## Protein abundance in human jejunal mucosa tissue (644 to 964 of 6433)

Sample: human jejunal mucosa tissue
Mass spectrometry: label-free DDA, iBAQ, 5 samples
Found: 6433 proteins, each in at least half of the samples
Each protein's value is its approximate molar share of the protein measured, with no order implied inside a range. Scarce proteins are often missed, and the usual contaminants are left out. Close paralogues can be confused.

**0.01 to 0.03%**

| gene name | name |
| --- | --- |
| AADAC | Arylacetamide deacetylase |
| ABAT | 4-aminobutyrate aminotransferase, mitochondrial |
| ACE | Angiotensin-converting enzyme |
| ACP1 | Low molecular weight phosphotyrosine protein phosphatase |
| ACP2 | Lysosomal acid phosphatase |
| ACTN1 | Alpha-actinin-1 |
| AFG3L2 | Mitochondrial inner membrane m-AAA protease component AFG3L2 |
| ALDH18A1 | Delta-1-pyrroline-5-carboxylate synthase |
| ALDH1B1 | Aldehyde dehydrogenase X, mitochondrial |
| ALDH3A2 | Aldehyde dehydrogenase family 3 member A2 |
| ALDH7A1 | Alpha-aminoadipic semialdehyde dehydrogenase |
| ALOX5AP | Arachidonate 5-lipoxygenase-activating protein |
| ANXA11 | Annexin A11 |
| ANXA7 | Annexin A7 |
| AP1B1 | AP-1 complex subunit beta-1 |
| APEH | Acylamino-acid-releasing enzyme |
| APMAP | Adipocyte plasma membrane-associated protein |
| ARCN1 | Coatomer subunit delta |
| Arf6 | ADP-ribosylation factor 6 |
| ARHGDIB | Rho GDP-dissociation inhibitor 2 |
| ARL1 | ADP-ribosylation factor-like protein 1 |
| ARPC2 | Actin-related protein 2/3 complex subunit 2 |
| ARPC3 | Actin-related protein 2/3 complex subunit 3 |
| ASAH1 | Acid ceramidase |
| ATIC | Bifunctional purine biosynthesis protein ATIC |
| ATP2A2 | Sarcoplasmic/endoplasmic reticulum calcium ATPase 2 |
| ATP6V1A | V-type proton ATPase catalytic subunit A |
| ATP6V1B2 | V-type proton ATPase subunit B, brain isoform |
| ATP6V1G1 | V-type proton ATPase subunit G 1 |
| BANF1 | Barrier-to-autointegration factor |
| BCL2L15 | Bcl-2-like protein 15 |
| BOLA2 | BolA-like protein 2 |
| BPNT1 | 3'(2'),5'-bisphosphate nucleotidase 1 |
| C11orf54 | Ester hydrolase C11orf54 |
| C3 | Complement C3 |
| C8G | Complement component C8 gamma chain |
| CAND1 | Cullin-associated NEDD8-dissociated protein 1 |
| CAVIN1 | Caveolae-associated protein 1 |
| CBX3 | Chromobox protein homolog 3 |
| CCT4 | T-complex protein 1 subunit delta |
| CCT6A | T-complex protein 1 subunit zeta |
| CDC42 | Cell division control protein 42 homolog |
| CDHR5 | Cadherin-related family member 5 |
| CHCHD2/CHCHD2P9 | Coiled-coil-helix-coiled-coil-helix domain-containing protein 2 |
| CHGA | Chromogranin-A |
| CHP1 | Calcineurin B homologous protein 1 |
| CHP2 | Calcineurin B homologous protein 2 |
| CIB1 | Calcium and integrin-binding protein 1 |
| CISD1 | CDGSH iron-sulfur domain-containing protein 1 |
| CISD2 | CDGSH iron-sulfur domain-containing protein 2 |
| CLPP | ATP-dependent Clp protease proteolytic subunit, mitochondrial |
| CMA1 | Chymase |
| CNIH1 | Protein cornichon homolog 1 |
| CNN1 | Calponin-1 |
| CNPY2 | Protein canopy homolog 2 |
| COA3 | Cytochrome c oxidase assembly factor 3 homolog, mitochondrial |
| COA6 | Cytochrome c oxidase assembly factor 6 homolog |
| COMT | Catechol O-methyltransferase |
| COPA | Coatomer subunit alpha |
| COPB1 | Coatomer subunit beta |
| COPB2 | Coatomer subunit beta' |
| COTL1 | Coactosin-like protein |
| COX6A1 | Cytochrome c oxidase subunit 6A1, mitochondrial |
| COX7A2L | Cytochrome c oxidase subunit 7A2-like, mitochondrial |
| COX7C | Cytochrome c oxidase subunit 7C, mitochondrial |
| CPPED1 | Serine/threonine-protein phosphatase CPPED1 |
| CPT2 | Carnitine O-palmitoyltransferase 2, mitochondrial |
| CRK | Adapter molecule crk |
| CRYZ | Quinone oxidoreductase |
| CTNND1 | Catenin delta-1 |
| CTSB | Cathepsin B |
| CUTA | Protein CutA |
| CYP27A1 | Sterol 26-hydroxylase, mitochondrial |
| CYP4F2 | Cytochrome P450 4F2 |
| CYRIB | CYFIP-related Rac1 interactor B |
| DCTN2 | Dynactin subunit 2 |
| DCTPP1 | dCTP pyrophosphatase 1 |
| DCXR | L-xylulose reductase |
| DDRGK1 | DDRGK domain-containing protein 1 |
| DDX17 | Probable ATP-dependent RNA helicase DDX17 |
| DDX3X/DDX3Y | ATP-dependent RNA helicase DDX3X |
| DHRS7 | Dehydrogenase/reductase SDR family member 7 |
| DHX9 | ATP-dependent RNA helicase A |
| DLD | Dihydrolipoyl dehydrogenase, mitochondrial |
| DPYSL2 | Dihydropyrimidinase-related protein 2 |
| EBP | 3-beta-hydroxysteroid-Delta(8),Delta(7)-isomerase |
| EHD2 | EH domain-containing protein 2 |
| EHD4 | EH domain-containing protein 4 |
| EHHADH | Peroxisomal bifunctional enzyme |
| EIF1 | Eukaryotic translation initiation factor 1 |
| EIF2S1 | Eukaryotic translation initiation factor 2 subunit 1 |
| EIF4A2 | Eukaryotic initiation factor 4A-II |
| EIF4A3 | Eukaryotic initiation factor 4A-III |
| EIF4H | Eukaryotic translation initiation factor 4H |
| ELAVL1 | ELAV-like protein 1 |
| ENTPD5 | Nucleoside diphosphate phosphatase ENTPD5 |
| EPCAM | Epithelial cell adhesion molecule |
| EPS8L2 | Epidermal growth factor receptor kinase substrate 8-like protein 2 |
| EPS8L3 | Epidermal growth factor receptor kinase substrate 8-like protein 3 |
| ERAP1 | Endoplasmic reticulum aminopeptidase 1 |
| ETFDH | Electron transfer flavoprotein-ubiquinone oxidoreductase, mitochondrial |
| F8A1 | 40-kDa huntingtin-associated protein |
| FAM3C | Protein FAM3C |
| FDX1 | Adrenodoxin, mitochondrial |
| FGA | Fibrinogen alpha chain |
| FGB | Fibrinogen beta chain |
| FHL1 | Four and a half LIM domains protein 1 |
| FKBP2 | Peptidyl-prolyl cis-trans isomerase FKBP2 |
| FTH1 | Ferritin heavy chain |
| G3BP1 | Ras GTPase-activating protein-binding protein 1 |
| G6PD | Glucose-6-phosphate 1-dehydrogenase |
| GDPD3 | Lysophospholipase D GDPD3 |
| GGACT | Gamma-glutamylaminecyclotransferase |
| GK/GK3 | Glycerol kinase |
| GLRX5 | Glutaredoxin-related protein 5, mitochondrial |
| GMDS | GDP-mannose 4,6 dehydratase |
| GMPPA | Mannose-1-phosphate guanylyltransferase regulatory subunit alpha |
| GMPPB | Mannose-1-phosphate guanylyltransferase catalytic subunit beta |
| GPT | Alanine aminotransferase 1 |
| GSS | Glutathione synthetase |
| GSTM3 | Glutathione S-transferase Mu 3 |
| GSTM4 | Glutathione S-transferase Mu 4 |
| H1-3 | Histone H1.3 |
| H2az1 | Histone H2A.Z |
| HDGF | Hepatoma-derived growth factor |
| HECTD3 | E3 ubiquitin-protein ligase HECTD3 |
| HIBADH | 3-hydroxyisobutyrate dehydrogenase, mitochondrial |
| HIGD1A | HIG1 domain family member 1A, mitochondrial |
| HKDC1 | Hexokinase HKDC1 |
| HLA-B | HLA class I histocompatibility antigen, B alpha chain |
| HLA-F | HLA class I histocompatibility antigen, alpha chain F |
| HMGA1 | High mobility group protein HMG-I/HMG-Y |
| HMGCL | Hydroxymethylglutaryl-CoA lyase, mitochondrial |
| HMOX1 | Heme oxygenase 1 |
| HNRNPAB | Heterogeneous nuclear ribonucleoprotein A/B |
| HNRNPDL | Heterogeneous nuclear ribonucleoprotein D-like |
| HNRNPH2 | Heterogeneous nuclear ribonucleoprotein H2 |
| HPRT1 | Hypoxanthine-guanine phosphoribosyltransferase |
| HSD11B2 | 11-beta-hydroxysteroid dehydrogenase type 2 |
| HSD17B11 | Estradiol 17-beta-dehydrogenase 11 |
| HSDL2 | Hydroxysteroid dehydrogenase-like protein 2 |
| HSPB6 | Heat shock protein beta-6 |
| HSPG2 | Basement membrane-specific heparan sulfate proteoglycan core protein |
| HTRA2 | Serine protease HTRA2, mitochondrial |
| HYOU1 | Hypoxia up-regulated protein 1 |
| IER3IP1 | Immediate early response 3-interacting protein 1 |
| Ilf2 | Interleukin enhancer-binding factor 2 |
| ILVBL | 2-hydroxyacyl-CoA lyase 2 |
| IMMT | MICOS complex subunit MIC60 |
| IQGAP1 | Ras GTPase-activating-like protein IQGAP1 |
| IQGAP2 | Ras GTPase-activating-like protein IQGAP2 |
| JCHAIN | Immunoglobulin J chain |
| KGD4 | Alpha-ketoglutarate dehydrogenase component 4 |
| KHDRBS1 | KH domain-containing, RNA-binding, signal transduction-associated protein 1 |
| KHSRP | Far upstream element-binding protein 2 |
| KLC4 | Kinesin light chain 4 |
| KPNB1 | Importin subunit beta-1 |
| LETM1 | Mitochondrial proton/calcium exchanger protein |
| LGALS3BP | Galectin-3-binding protein |
| LMNB1 | Lamin-B1 |
| LRRC59 | Leucine-rich repeat-containing protein 59 |
| LTA4H | Leukotriene A-4 hydrolase |
| LYZ | Lysozyme C |
| MAOB | Amine oxidase [flavin-containing] B |
| MAPK3 | Mitogen-activated protein kinase 3 |
| MATR3 | Matrin-3 |
| MCU | Calcium uniporter protein, mitochondrial |
| ME2 | NAD-dependent malic enzyme, mitochondrial |
| MGAM | Maltase-glucoamylase |
| MLEC | Malectin |
| MRPL12 | Large ribosomal subunit protein bL12m |
| MRPL23 | Large ribosomal subunit protein uL23m |
| Mrpl34 | Large ribosomal subunit protein bL34m |
| MRPL38 | Large ribosomal subunit protein mL38 |
| MRPS26 | Small ribosomal subunit protein mS26 |
| MT-ND1 | NADH-ubiquinone oxidoreductase chain 1 |
| MT-ND3 | NADH-ubiquinone oxidoreductase chain 3 |
| MTARC2 | Mitochondrial amidoxime reducing component 2 |
| MTPN | Myotrophin |
| MUC13 | Mucin-13 |
| MUC2 | Mucin-2 |
| MYG1 | MYG1 exonuclease |
| MYH11 | Myosin-11 |
| MYO1D | Unconventional myosin-Id |
| NAMPT | Nicotinamide phosphoribosyltransferase |
| NAP1L4 | Nucleosome assembly protein 1-like 4 |
| NARS1 | Asparagine--tRNA ligase, cytoplasmic |
| NAXE | NAD(P)H-hydrate epimerase |
| NDUFA10 | NADH dehydrogenase [ubiquinone] 1 alpha subcomplex subunit 10, mitochondrial |
| NDUFA2 | NADH dehydrogenase [ubiquinone] 1 alpha subcomplex subunit 2 |
| NDUFB1 | NADH dehydrogenase [ubiquinone] 1 beta subcomplex subunit 1 |
| NDUFB3 | NADH dehydrogenase [ubiquinone] 1 beta subcomplex subunit 3 |
| NDUFB9 | NADH dehydrogenase [ubiquinone] 1 beta subcomplex subunit 9 |
| NDUFS2 | NADH dehydrogenase [ubiquinone] iron-sulfur protein 2, mitochondrial |
| NDUFV2 | NADH dehydrogenase [ubiquinone] flavoprotein 2, mitochondrial |
| NEDD8 | Ubiquitin-like protein NEDD8 |
| NIPSNAP1 | Protein NipSnap homolog 1 |
| NIPSNAP3A | Protein NipSnap homolog 3A |
| NME1 | Nucleoside diphosphate kinase A |
| NPEPPS | Puromycin-sensitive aminopeptidase |
| NSFL1C | NSFL1 cofactor p47 |
| NUDT16 | U8 snoRNA-decapping enzyme |
| NUDT21 | Cleavage and polyadenylation specificity factor subunit 5 |
| Nutf2 | Nuclear transport factor 2 |
| OLA1 | Obg-like ATPase 1 |
| OPLAH | 5-oxoprolinase |
| OSTC | Oligosaccharyltransferase complex subunit OSTC |
| OTUB1 | Ubiquitin thioesterase OTUB1 |
| PA2G4 | Proliferation-associated protein 2G4 |
| PABPC1/PABPC3 | Polyadenylate-binding protein 1 |
| PAICS | Bifunctional phosphoribosylaminoimidazole carboxylase/phosphoribosylaminoimidazole succinocarboxamide synthetase |
| PARK7 | Parkinson disease protein 7 |
| PCBD1 | Pterin-4-alpha-carbinolamine dehydratase |
| PCK1 | Phosphoenolpyruvate carboxykinase, cytosolic [GTP] |
| PDCD10 | Programmed cell death protein 10 |
| PDCD6 | Programmed cell death protein 6 |
| PDCD6IP | Programmed cell death 6-interacting protein |
| PDHA1 | Pyruvate dehydrogenase E1 component subunit alpha, somatic form, mitochondrial |
| PDXDC1 | Pyridoxal-dependent decarboxylase domain-containing protein 1 |
| PEX11G | Peroxisomal membrane protein 11C |
| PFKP | ATP-dependent 6-phosphofructokinase, platelet type |
| PHPT1 | 14 kDa phosphohistidine phosphatase |
| PIGR | Polymeric immunoglobulin receptor |
| PKLR | Pyruvate kinase PKLR |
| PKP3 | Plakophilin-3 |
| PLCB3 | 1-phosphatidylinositol 4,5-bisphosphate phosphodiesterase beta-3 |
| PLEC | Plectin |
| PLGRKT | Plasminogen receptor (KT) |
| PLP2 | Proteolipid protein 2 |
| PMM2 | Phosphomannomutase 2 |
| POR | NADPH--cytochrome P450 reductase |
| PPA2 | Inorganic pyrophosphatase 2, mitochondrial |
| PRDX4 | Peroxiredoxin-4 |
| PRKAR2A | cAMP-dependent protein kinase type II-alpha regulatory subunit |
| PRXL2A | Peroxiredoxin-like 2A |
| PSAP | Prosaposin |
| PSMB2 | Proteasome subunit beta type-2 |
| PSMB3 | Proteasome subunit beta type-3 |
| PSMB8 | Proteasome subunit beta type-8 |
| PSMF1 | Proteasome inhibitor PI31 subunit |
| RAB18 | Ras-related protein Rab-18 |
| RAB1B | Ras-related protein Rab-1B |
| Rac2 | Ras-related C3 botulinum toxin substrate 2 |
| RALY | RNA-binding protein Raly |
| RARS1 | Arginine--tRNA ligase, cytoplasmic |
| RBFA | Putative ribosome-binding factor A, mitochondrial |
| RBM14 | RNA-binding protein 14 |
| RER1 | Protein RER1 |
| RMDN3 | Regulator of microtubule dynamics protein 3 |
| RNASE1 | Ribonuclease pancreatic |
| RPL10A | Large ribosomal subunit protein uL1 |
| Rpl15 | Large ribosomal subunit protein eL15 |
| RPL21 | Large ribosomal subunit protein eL21 |
| RPL27A | Large ribosomal subunit protein uL15 |
| RPL32 | Large ribosomal subunit protein eL32 |
| Rpl35 | Large ribosomal subunit protein uL29 |
| RPL36 | Large ribosomal subunit protein eL36 |
| Rps14 | Small ribosomal subunit protein uS11 |
| RPS21 | Small ribosomal subunit protein eS21 |
| Rps24 | Small ribosomal subunit protein eS24 |
| RPS26/RPS26P11 | Small ribosomal subunit protein eS26 |
| RPS27L | Ribosomal protein eS27-like |
| RPS3A | Small ribosomal subunit protein eS1 |
| Rps6 | Small ribosomal subunit protein eS6 |
| S100A14 | Protein S100-A14 |
| S100A4 | Protein S100-A4 |
| S100A6 | Protein S100-A6 |
| SARS1 | Serine--tRNA ligase, cytoplasmic |
| SCIN | Scinderin |
| SDC1 | Syndecan-1 |
| SEC24D | Protein transport protein Sec24D |
| SEC31A | Protein transport protein Sec31A |
| Sec61b | Protein transport protein Sec61 subunit beta |
| SEPTIN7 | Septin-7 |
| SERBP1 | SERPINE1 mRNA-binding protein 1 |
| SET | Protein SET |
| SFPQ | Splicing factor, proline- and glutamine-rich |
| SH3BGRL3 | SH3 domain-binding glutamic acid-rich-like protein 3 |
| SHMT2 | Serine hydroxymethyltransferase, mitochondrial |
| SLC25A13 | Electrogenic aspartate/glutamate antiporter SLC25A13, mitochondrial |
| SLC2A5 | Solute carrier family 2, facilitated glucose transporter member 5 |
| SLC37A4 | Glucose-6-phosphate exchanger SLC37A4 |
| SLC3A2 | Amino acid transporter heavy chain SLC3A2 |
| SLC4A1 | Band 3 anion transport protein |
| SLC67A1 | Solute carrier family 67 member A1 |
| SND1 | Staphylococcal nuclease domain-containing protein 1 |
| Snrpb/Snrpn | Small nuclear ribonucleoprotein-associated protein B |
| SOD3 | Extracellular superoxide dismutase [Cu-Zn] |
| SPTAN1 | Spectrin alpha chain, non-erythrocytic 1 |
| SRSF7 | Serine/arginine-rich splicing factor 7 |
| SSBP1 | Single-stranded DNA-binding protein, mitochondrial |
| SSR4 | Translocon-associated protein subunit delta |
| STT3A | Dolichyl-diphosphooligosaccharide--protein glycosyltransferase subunit STT3A |
| SUB1 | Activated RNA polymerase II transcriptional coactivator p15 |
| SYNCRIP | Heterogeneous nuclear ribonucleoprotein Q |
| TAP1 | Antigen peptide transporter 1 |
| TECR | Very-long-chain enoyl-CoA reductase |
| TGM2 | Protein-glutamine gamma-glutamyltransferase 2 |
| TLN1 | Talin-1 |
| TM9SF2 | Transmembrane 9 superfamily member 2 |
| TM9SF3 | Transmembrane 9 superfamily member 3 |
| Tmed2 | Transmembrane emp24 domain-containing protein 2 |
| TMED7 | Transmembrane emp24 domain-containing protein 7 |
| TOMM7 | Mitochondrial import receptor subunit TOM7 homolog |
| TSPAN8 | Tetraspanin-8 |
| TXNL1 | Thioredoxin-like protein 1 |
| Ube2i | SUMO-conjugating enzyme UBC9 |
| Ube2k | Ubiquitin-conjugating enzyme E2 K |
| Ufm1 | Ubiquitin-fold modifier 1 |
| UGT2A3 | UDP-glucuronosyltransferase 2A3 |
| UGT2B7 | UDP-glucuronosyltransferase 2B7 |
| USO1 | General vesicular transport factor p115 |
| USP5 | Ubiquitin carboxyl-terminal hydrolase 5 |
| VAPA | Vesicle-associated membrane protein-associated protein A |
| VARS1 | Valine--tRNA ligase |
| VDAC3 | Non-selective voltage-gated ion channel VDAC3 |
| VPS35 | Vacuolar protein sorting-associated protein 35 |
| WARS1 | Tryptophan--tRNA ligase, cytoplasmic |
| XRCC5 | X-ray repair cross-complementing protein 5 |
| YWHAH | 14-3-3 protein eta |
| ZG16 | Zymogen granule membrane protein 16 |